Daphnia magna APZ42_028278 – Methanethiol oxidase

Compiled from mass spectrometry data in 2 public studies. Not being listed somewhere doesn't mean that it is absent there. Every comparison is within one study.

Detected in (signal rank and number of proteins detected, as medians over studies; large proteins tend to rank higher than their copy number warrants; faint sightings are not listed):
  whole body: no. 1200 of 4400 (1 study)
  whole organism: no. 1100 of 2300 (1 study)
  gut: no. 1900 of 5000 (1 study)